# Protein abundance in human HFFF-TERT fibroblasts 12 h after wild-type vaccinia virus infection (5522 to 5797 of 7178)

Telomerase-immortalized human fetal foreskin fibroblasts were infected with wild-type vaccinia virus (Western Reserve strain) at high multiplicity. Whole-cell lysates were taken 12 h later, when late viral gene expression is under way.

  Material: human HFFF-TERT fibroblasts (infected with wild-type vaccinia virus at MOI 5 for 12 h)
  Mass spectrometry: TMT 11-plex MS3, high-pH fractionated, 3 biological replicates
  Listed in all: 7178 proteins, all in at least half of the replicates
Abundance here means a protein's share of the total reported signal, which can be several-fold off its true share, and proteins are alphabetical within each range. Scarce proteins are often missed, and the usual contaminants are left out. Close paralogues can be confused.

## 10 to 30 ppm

| gene | name | matched species |
| --- | --- | --- |
| AAAS | Aladin | Homo sapiens |
| AASS | Alpha-aminoadipic semialdehyde synthase, mitochondrial | Homo sapiens |
| ACAP3 | Arf-GAP with coiled-coil, ANK repeat and PH domain-containing protein 3 | Homo sapiens |
| ACBD6 | Acyl-CoA-binding domain-containing protein 6 | Homo sapiens |
| ACBD7 | Acyl-CoA-binding domain-containing protein 7 | Homo sapiens |
| ACTR5 | Actin-related protein 5 | Homo sapiens |
| ACYP2 | Acylphosphatase-2 | Homo sapiens |
| ADAMTS4 | A disintegrin and metalloproteinase with thrombospondin motifs 4 | Homo sapiens |
| ADARB1 | Double-stranded RNA-specific editase 1 | Homo sapiens |
| AFAP1L1 | Actin filament-associated protein 1-like 1 | Homo sapiens |
| AGA | N(4)-(beta-N-acetylglucosaminyl)-L-asparaginase | Homo sapiens |
| AKAP1 | A-kinase anchor protein 1, mitochondrial | Homo sapiens |
| AMIGO2 | Amphoterin-induced protein 2 | Homo sapiens |
| ANAPC10 | Anaphase-promoting complex subunit 10 | Homo sapiens |
| ARAF | Serine/threonine-protein kinase A-Raf | Homo sapiens |
| ARHGAP28 | Rho GTPase-activating protein 28 | Homo sapiens |
| ARL14EP | ARL14 effector protein | Homo sapiens |
| ARL2 | ADP-ribosylation factor-like protein 2 | Homo sapiens |
| ARL2BP | ADP-ribosylation factor-like protein 2-binding protein | Homo sapiens |
| ASNSD1 | Asparagine synthetase domain-containing protein 1 | Homo sapiens |
| ATG101 | Autophagy-related protein 101 | Homo sapiens |
| ATG14 | Beclin 1-associated autophagy-related key regulator | Homo sapiens |
| AURKA | Aurora kinase A | Homo sapiens |
| B4GALT7 | Beta-1,4-galactosyltransferase 7 | Homo sapiens |
| BAD | Bcl2-associated agonist of cell death | Homo sapiens |
| BCAS2 | Pre-mRNA-splicing factor SPF27 | Homo sapiens |
| BCL7B | B-cell CLL/lymphoma 7 protein family member B | Homo sapiens |
| BLTP3A | Bridge-like lipid transfer protein family member 3A | Homo sapiens |
| BMI1 | Polycomb complex protein BMI-1 | Homo sapiens |
| BTN3A1 | Butyrophilin subfamily 3 member A1 | Homo sapiens |
| C1GALT1 | Glycoprotein-N-acetylgalactosamine 3-beta-galactosyltransferase 1 | Homo sapiens |
| C2CD2 | C2 domain-containing protein 2 | Homo sapiens |
| C7orf25 | UPF0415 protein C7orf25 | Homo sapiens |
| CALCOCO1 | Calcium-binding and coiled-coil domain-containing protein 1 | Homo sapiens |
| CALCOCO2 | Calcium-binding and coiled-coil domain-containing protein 2 | Homo sapiens |
| CAMK1 | Calcium/calmodulin-dependent protein kinase type 1 | Homo sapiens |
| CAMK4 | Calcium/calmodulin-dependent protein kinase type IV | Homo sapiens |
| CARD9 | Caspase recruitment domain-containing protein 9 | Homo sapiens |
| CCDC174 | Coiled-coil domain-containing protein 174 | Homo sapiens |
| CCNT2 | Cyclin-T2 | Homo sapiens |
| CD40 | Tumor necrosis factor receptor superfamily member 5 | Homo sapiens |
| CDKN2C | Cyclin-dependent kinase 4 inhibitor C | Homo sapiens |
| CEBPG | CCAAT/enhancer-binding protein gamma | Homo sapiens |
| CEP120 | Centrosomal protein of 120 kDa | Homo sapiens |
| CEP350 | Centrosome-associated protein 350 | Homo sapiens |
| CETN3 | Centrin-3 | Homo sapiens |
| CHPF2 | Chondroitin sulfate glucuronyltransferase | Homo sapiens |
| CHRM2 | Muscarinic acetylcholine receptor M2 | Homo sapiens |
| CMC2 | COX assembly mitochondrial protein 2 homolog | Homo sapiens |
| CNNM3 | Metal transporter CNNM3 | Homo sapiens |
| CNOT7 | CCR4-NOT transcription complex subunit 7 | Homo sapiens |
| COG8 | Conserved oligomeric Golgi complex subunit 8 | Homo sapiens |
| COL7A1 | Collagen alpha-1(VII) chain | Homo sapiens |
| CPNE7 | Copine-7 | Homo sapiens |
| CRISPLD2 | Cysteine-rich secretory protein LCCL domain-containing 2 | Homo sapiens |
| CROCC2 | Ciliary rootlet coiled-coil protein 2 | Homo sapiens |
| CRYL1 | Lambda-crystallin homolog | Homo sapiens |
| CTDSPL | CTD small phosphatase-like protein | Homo sapiens |
| CTH | Cystathionine gamma-lyase | Homo sapiens |
| CYP27A1 | Sterol 26-hydroxylase, mitochondrial | Homo sapiens |
| DAPK2 | Death-associated protein kinase 2 | Homo sapiens |
| DCLK1 | Serine/threonine-protein kinase DCLK1 | Homo sapiens |
| DDX55 | ATP-dependent RNA helicase DDX55 | Homo sapiens |
| DESI2 | Deubiquitinase DESI2 | Homo sapiens |
| DHRS4L1 | Putative dehydrogenase/reductase SDR family member 4-like 1 | Homo sapiens |
| DIP2C | Disco-interacting protein 2 homolog C | Homo sapiens |
| DIPK2A | Divergent protein kinase domain 2A | Homo sapiens |
| DPH6 | Diphthine--ammonia ligase | Homo sapiens |
| DTWD1 | tRNA-uridine aminocarboxypropyltransferase 1 | Homo sapiens |
| DVL3 | Segment polarity protein dishevelled homolog DVL-3 | Homo sapiens |
| EAPP | E2F-associated phosphoprotein | Homo sapiens |
| EGR1 | Early growth response protein 1 | Homo sapiens |
| ELAVL4 | ELAV-like protein 4 | Homo sapiens |
| ELF1 | ETS-related transcription factor Elf-1 | Homo sapiens |
| ERGIC2 | Endoplasmic reticulum-Golgi intermediate compartment protein 2 | Homo sapiens |
| EXT1 | Exostosin-1 | Homo sapiens |
| FCGRT | IgG receptor FcRn large subunit p51 | Homo sapiens |
| FLAD1 | FAD synthase | Homo sapiens |
| FOSL1 | Fos-related antigen 1 | Homo sapiens |
| FOXJ2 | Forkhead box protein J2 | Homo sapiens |
| FRY | Protein furry homolog | Homo sapiens |
| FTSJ1 | tRNA (cytidine(32)/guanosine(34)-2'-O)-methyltransferase | Homo sapiens |
| FZD7 | Frizzled-7 | Homo sapiens |
| GAB1 | GRB2-associated-binding protein 1 | Homo sapiens |
| GALNS | N-acetylgalactosamine-6-sulfatase | Homo sapiens |
| GAS2L3 | GAS2-like protein 3 | Homo sapiens |
| GHDC | GH3 domain-containing protein | Homo sapiens |
| GMEB1 | Glucocorticoid modulatory element-binding protein 1 | Homo sapiens |
| GPT2 | Alanine aminotransferase 2 | Homo sapiens |
| GRAMD1B | Protein Aster-B | Homo sapiens |
| GSTT2 | Glutathione S-transferase theta-2 | Homo sapiens |
| GSTZ1 | Maleylacetoacetate isomerase | Homo sapiens |
| HABP2 | Factor VII-activating protease | Homo sapiens |
| HCFC2 | Host cell factor 2 | Homo sapiens |
| HECTD4 | Probable E3 ubiquitin-protein ligase HECTD4 | Homo sapiens |
| HMGCR | 3-hydroxy-3-methylglutaryl-coenzyme A reductase | Homo sapiens |
| HSCB | Iron-sulfur cluster co-chaperone protein HscB | Homo sapiens |
| HSDL1 | Inactive hydroxysteroid dehydrogenase-like protein 1 | Homo sapiens |
| HUS1 | Checkpoint protein HUS1 | Homo sapiens |
| ICAM5 | Intercellular adhesion molecule 5 | Homo sapiens |
| IFIT5 | Interferon-induced protein with tetratricopeptide repeats 5 | Homo sapiens |
| IFT74 | Intraflagellar transport protein 74 homolog | Homo sapiens |
| INO80E | INO80 complex subunit E | Homo sapiens |
| INSR | Insulin receptor | Homo sapiens |
| INTS10 | Integrator complex subunit 10 | Homo sapiens |
| INTS2 | Integrator complex subunit 2 | Homo sapiens |
| IRF9 | Interferon regulatory factor 9 | Homo sapiens |
| ISOC2 | Isochorismatase domain-containing protein 2 | Homo sapiens |
| KBTBD2 | Kelch repeat and BTB domain-containing protein 2 | Homo sapiens |
| KIAA0930 | Uncharacterized protein KIAA0930 | Homo sapiens |
| KIF20B | Kinesin-like protein KIF20B | Homo sapiens |
| KIF26B | Kinesin-like protein KIF26B | Homo sapiens |
| KLHL11 | Kelch-like protein 11 | Homo sapiens |
| KLHL22 | Kelch-like protein 22 | Homo sapiens |
| LAMTOR2 | Ragulator complex protein LAMTOR2 | Homo sapiens |
| LBH | Protein LBH | Homo sapiens |
| LDAH | Lipid droplet-associated hydrolase | Homo sapiens |
| LRRC41 | Leucine-rich repeat-containing protein 41 | Homo sapiens |
| LSM8 | U6 snRNA-associated Sm-like protein LSm8 | Homo sapiens |
| LZTFL1 | Leucine zipper transcription factor-like protein 1 | Homo sapiens |
| LZTR1 | Leucine-zipper-like transcriptional regulator 1 | Homo sapiens |
| MAP9 | Microtubule-associated protein 9 | Homo sapiens |
| MAPKBP1 | Mitogen-activated protein kinase-binding protein 1 | Homo sapiens |
| MARCHF5 | E3 ubiquitin-protein ligase MARCHF5 | Homo sapiens |
| MBD3 | Methyl-CpG-binding domain protein 3 | Homo sapiens |
| MBTPS1 | Membrane-bound transcription factor site-1 protease | Homo sapiens |
| MDFIC | MyoD family inhibitor domain-containing protein | Homo sapiens |
| MED20 | Mediator of RNA polymerase II transcription subunit 20 | Homo sapiens |
| MED4 | Mediator of RNA polymerase II transcription subunit 4 | Homo sapiens |
| MERTK | Tyrosine-protein kinase Mer | Homo sapiens |
| MKNK1 | MAP kinase-interacting serine/threonine-protein kinase 1 | Homo sapiens |
| MKRN1 | E3 ubiquitin-protein ligase makorin-1 | Homo sapiens |
| MLF2 | Myeloid leukemia factor 2 | Homo sapiens |
| MMP2 | 72 kDa type IV collagenase | Homo sapiens |
| MNAT1 | CDK-activating kinase assembly factor MAT1 | Homo sapiens |
| MPP7 | MAGUK p55 subfamily member 7 | Homo sapiens |
| MRM3 | rRNA methyltransferase 3, mitochondrial | Homo sapiens |
| MSL3 | MSL complex subunit 3 | Homo sapiens |
| MZT2B | Mitotic-spindle organizing protein 2B | Homo sapiens |
| NACAD | NAC-alpha domain-containing protein 1 | Homo sapiens |
| NACC2 | Nucleus accumbens-associated protein 2 | Homo sapiens |
| NAXD | ATP-dependent (S)-NAD(P)H-hydrate dehydratase | Homo sapiens |
| NCAPH2 | Condensin-2 complex subunit H2 | Homo sapiens |
| NCOA6 | Nuclear receptor coactivator 6 | Homo sapiens |
| NDUFA3 | NADH dehydrogenase [ubiquinone] 1 alpha subcomplex subunit 3 | Homo sapiens |
| NDUFC1 | NADH dehydrogenase [ubiquinone] 1 subunit C1, mitochondrial | Homo sapiens |
| NFKBIL1 | NF-kappa-B inhibitor-like protein 1 | Homo sapiens |
| NFU1 | NFU1 iron-sulfur cluster scaffold homolog, mitochondrial | Homo sapiens |
| NHLRC3 | NHL repeat-containing protein 3 | Homo sapiens |
| NIT1 | Deaminated glutathione amidase | Homo sapiens |
| NOTCH1 | Neurogenic locus notch homolog protein 1 | Homo sapiens |
| NSUN5 | 28S rRNA (cytosine-C(5))-methyltransferase | Homo sapiens |
| NUDT15 | Nucleotide triphosphate diphosphatase NUDT15 | Homo sapiens |
| NUFIP1 | FMR1-interacting protein NUFIP1 | Homo sapiens |
| NXT1 | NTF2-related export protein 1 | Homo sapiens |
| OGFOD3 | 2-oxoglutarate and iron-dependent oxygenase domain-containing protein 3 | Homo sapiens |
| OPG157 | Protein OPG157 | Vaccinia virus |
| ORC5 | Origin recognition complex subunit 5 | Homo sapiens |
| OXA1L | Mitochondrial inner membrane protein OXA1L | Homo sapiens |
| OXTR | Oxytocin receptor | Homo sapiens |
| PAIP2 | Polyadenylate-binding protein-interacting protein 2 | Homo sapiens |
| PARP2 | Poly [ADP-ribose] polymerase 2 | Homo sapiens |
| PAXIP1 | PAX-interacting protein 1 | Homo sapiens |
| PCBP4 | Poly(rC)-binding protein 4 | Homo sapiens |
| PCCB | Propionyl-CoA carboxylase beta chain, mitochondrial | Homo sapiens |
| PCDHGC3 | Protocadherin gamma-C3 | Homo sapiens |
| PCLAF | PCNA-associated factor | Homo sapiens |
| PCTP | Phosphatidylcholine transfer protein | Homo sapiens |
| PDGFRA | Platelet-derived growth factor receptor alpha | Homo sapiens |
| PDK2 | [Pyruvate dehydrogenase (acetyl-transferring)] kinase isozyme 2, mitochondrial | Homo sapiens |
| PHLDA3 | Pleckstrin homology-like domain family A member 3 | Homo sapiens |
| PLEKHA1 | Pleckstrin homology domain-containing family A member 1 | Homo sapiens |
| PLEKHA3 | Pleckstrin homology domain-containing family A member 3 | Homo sapiens |
| POLR2G | DNA-directed RNA polymerase II subunit RPB7 | Homo sapiens |
| POLR2I | DNA-directed RNA polymerase II subunit RPB9 | Homo sapiens |
| POLRMT | DNA-directed RNA polymerase, mitochondrial | Homo sapiens |
| POMGNT1 | Protein O-linked-mannose beta-1,2-N-acetylglucosaminyltransferase 1 | Homo sapiens |
| POSTN | Periostin | Homo sapiens |
| PPP1CC | Serine/threonine-protein phosphatase PP1-gamma catalytic subunit | Homo sapiens |
| PRORP | Mitochondrial ribonuclease P catalytic subunit | Homo sapiens |
| PRR11 | Proline-rich protein 11 | Homo sapiens |
| PRRX2 | Paired mesoderm homeobox protein 2 | Homo sapiens |
| PSEN1 | Presenilin-1 | Homo sapiens |
| PSMG4 | Proteasome assembly chaperone 4 | Homo sapiens |
| PTGES | Prostaglandin E synthase | Homo sapiens |
| PTPRS | Receptor-type tyrosine-protein phosphatase S | Homo sapiens |
| PTS | 6-pyruvoyl tetrahydrobiopterin synthase | Homo sapiens |
| PWWP2A | PWWP domain-containing protein 2A | Homo sapiens |
| R3HDM2 | R3H domain-containing protein 2 | Homo sapiens |
| RAD1 | Cell cycle checkpoint protein RAD1 | Homo sapiens |
| RAMAC | RNA guanine-N7 methyltransferase activating subunit | Homo sapiens |
| RANGRF | Ran guanine nucleotide release factor | Homo sapiens |
| RAPGEF2 | Rap guanine nucleotide exchange factor 2 | Homo sapiens |
| RBM45 | RNA-binding protein 45 | Homo sapiens |
| RBMXL1 | RNA binding motif protein, X-linked-like-1 | Homo sapiens |
| RGS10 | Regulator of G-protein signaling 10 | Homo sapiens |
| RHOT1 | Mitochondrial Rho GTPase 1 | Homo sapiens |
| RNASEH1 | Ribonuclease H1 | Homo sapiens |
| RNF169 | E3 ubiquitin-protein ligase RNF169 | Homo sapiens |
| RPL26L1 | Ribosomal protein uL24-like | Homo sapiens |
| RPS6KB1 | Ribosomal protein S6 kinase beta-1 | Homo sapiens |
| RREB1 | Ras-responsive element-binding protein 1 | Homo sapiens |
| RSBN1 | Lysine-specific demethylase 9 | Homo sapiens |
| RSRC2 | Arginine/serine-rich coiled-coil protein 2 | Homo sapiens |
| RWDD1 | RWD domain-containing protein 1 | Homo sapiens |
| SAMD4A | Protein Smaug homolog 1 | Homo sapiens |
| SCD | Stearoyl-CoA desaturase | Homo sapiens |
| SCD5 | Stearoyl-CoA desaturase 5 | Homo sapiens |
| SDC1 | Syndecan-1 | Homo sapiens |
| SEPHS2 | Selenide, water dikinase 2 | Homo sapiens |
| SEPTIN6 | Septin-6 | Homo sapiens |
| SETD7 | Histone-lysine N-methyltransferase SETD7 | Homo sapiens |
| SH3RF3 | E3 ubiquitin-protein ligase SH3RF3 | Homo sapiens |
| SIAE | Sialate O-acetylesterase | Homo sapiens |
| SLBP | Histone RNA hairpin-binding protein | Homo sapiens |
| SLC25A15 | Mitochondrial ornithine transporter 1 | Homo sapiens |
| SLC35B2 | Adenosine 3'-phospho 5'-phosphosulfate transporter 1 | Homo sapiens |
| SLC39A10 | Zinc transporter ZIP10 | Homo sapiens |
| SLC39A14 | Metal cation symporter ZIP14 | Homo sapiens |
| SLC67A1 | Solute carrier family 67 member A1 | Homo sapiens |
| SMAD1 | Mothers against decapentaplegic homolog 1 | Homo sapiens |
| SMAD5 | Mothers against decapentaplegic homolog 5 | Homo sapiens |
| SNAPIN | SNARE-associated protein Snapin | Homo sapiens |
| SNIP1 | Smad nuclear-interacting protein 1 | Homo sapiens |
| SNX15 | Sorting nexin-15 | Homo sapiens |
| ST7 | Suppressor of tumorigenicity 7 protein | Homo sapiens |
| STEEP1 | STING ER exit protein | Homo sapiens |
| STIM2 | Stromal interaction molecule 2 | Homo sapiens |
| STK17B | Serine/threonine-protein kinase 17B | Homo sapiens |
| STX10 | Syntaxin-10 | Homo sapiens |
| STX17 | Syntaxin-17 | Homo sapiens |
| STX3 | Syntaxin-3 | Homo sapiens |
| SUDS3 | Sin3 histone deacetylase corepressor complex component SDS3 | Homo sapiens |
| SUPT4H1 | Transcription elongation factor SPT4 | Homo sapiens |
| SYDE1 | Rho GTPase-activating protein SYDE1 | Homo sapiens |
| SYTL4 | Synaptotagmin-like protein 4 | Homo sapiens |
| SYVN1 | E3 ubiquitin-protein ligase synoviolin | Homo sapiens |
| TANGO6 | Transport and Golgi organization protein 6 homolog | Homo sapiens |
| TBC1D1 | TBC1 domain family member 1 | Homo sapiens |
| TBC1D7 | TBC1 domain family member 7 | Homo sapiens |
| TBPL1 | TATA box-binding protein-like 1 | Homo sapiens |
| TCIRG1 | V-type proton ATPase 116 kDa subunit a 3 | Homo sapiens |
| TENM2 | Teneurin-2 | Homo sapiens |
| TENT4B | Terminal nucleotidyltransferase 4B | Homo sapiens |
| TGFBR1 | TGF-beta receptor type-1 | Homo sapiens |
| THADA | tRNA (32-2'-O)-methyltransferase regulator THADA | Homo sapiens |
| THG1L | Probable tRNA(His) guanylyltransferase | Homo sapiens |
| TIMM8A | Mitochondrial import inner membrane translocase subunit Tim8 A | Homo sapiens |
| TMCO1 | Calcium load-activated calcium channel | Homo sapiens |
| TMEM126A | Transmembrane protein 126A | Homo sapiens |
| TMEM160 | Transmembrane protein 160 | Homo sapiens |
| TMEM38B | Trimeric intracellular cation channel type B | Homo sapiens |
| TMEM41B | Transmembrane protein 41B | Homo sapiens |
| TMEM87B | Transmembrane protein 87B | Homo sapiens |
| TRAF1 | TNF receptor-associated factor 1 | Homo sapiens |
| TRMT10A | tRNA methyltransferase 10 homolog A | Homo sapiens |
| TRPC4AP | Short transient receptor potential channel 4-associated protein | Homo sapiens |
| TSTD2 | Thiosulfate sulfurtransferase/rhodanese-like domain-containing protein 2 | Homo sapiens |
| TTK | Dual specificity protein kinase TTK | Homo sapiens |
| TTPAL | Alpha-tocopherol transfer protein-like | Homo sapiens |
| TYMS | Thymidylate synthase | Homo sapiens |
| UXS1 | UDP-glucuronic acid decarboxylase 1 | Homo sapiens |
| VAMP3 | Vesicle-associated membrane protein 3 | Homo sapiens |
| WWP2 | NEDD4-like E3 ubiquitin-protein ligase WWP2 | Homo sapiens |
| XYLB | Xylulose kinase | Homo sapiens |
| YIPF3 | Protein YIPF3 | Homo sapiens |
| YIPF4 | Protein YIPF4 | Homo sapiens |
| ZBTB14 | Zinc finger and BTB domain-containing protein 14 | Homo sapiens |
| ZBTB8OS | Protein archease | Homo sapiens |
| ZCCHC9 | Zinc finger CCHC domain-containing protein 9 | Homo sapiens |
| ZDHHC6 | Palmitoyltransferase ZDHHC6 | Homo sapiens |
| ZFAND1 | AN1-type zinc finger protein 1 | Homo sapiens |
| ZFP36L1 | mRNA decay activator protein ZFP36L1 | Homo sapiens |
| ZNF581 | Zinc finger protein 581 | Homo sapiens |
| ZNRF2 | E3 ubiquitin-protein ligase ZNRF2 | Homo sapiens |
| ZSCAN18 | Zinc finger and SCAN domain-containing protein 18 | Homo sapiens |